Canis lupus CCT5, Chaperonin containing TCP1 subunit 5

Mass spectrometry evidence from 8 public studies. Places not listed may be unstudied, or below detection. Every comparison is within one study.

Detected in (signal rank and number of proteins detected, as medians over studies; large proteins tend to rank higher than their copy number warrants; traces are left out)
• SI-6 cells (Canis lupus familiaris with Influenza A virus): no. 88 of 1300 (1 study)
• MDCK cells (Canis lupus familiaris with Influenza A virus): no. 100 of 1300 (1 study)
• endothelial colony-forming cells: no. 490 of 7200 (1 study)
• mammary tumor: no. 310 of 2000 (1 study)

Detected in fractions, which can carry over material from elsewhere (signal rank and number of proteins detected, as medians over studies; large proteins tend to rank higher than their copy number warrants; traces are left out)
• MDCK cells, extracellular vesicles: no. 84 of 780 (1 study)
• adipose-derived mesenchymal stem cells, culture medium: no. 120 of 580 (2 studies, 53 to 180)
• dog uterine stromal cells, extracellular vesicles: no. 220 of 2200 (1 study)
• jejunum, mucus: no. 530 of 3500 (1 study)
• ileum, mucus: no. 620 of 3100 (1 study)
• proximal colon, mucus: no. 710 of 3200 (1 study)
• distal colon, mucus: no. 770 of 3600 (1 study)
• duodenum, mucus: no. 770 of 3300 (1 study)